**Chlorocebus sabaeus CCAAT/enhancer-binding protein (CEBPB) [A0A0D9SBM9]**

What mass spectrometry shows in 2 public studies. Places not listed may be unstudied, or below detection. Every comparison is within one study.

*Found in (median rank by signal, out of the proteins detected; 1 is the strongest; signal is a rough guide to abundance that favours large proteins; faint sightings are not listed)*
• COS-7 cells — rank 4500 of 7900 (1 study)
• Vero E6 cells — rank 4100 of 6100 (1 study)

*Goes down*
• Vero E6 African green monkey kidney cells | SARS-CoV-2 infection (24 h) vs mock | 1.7× (n=3)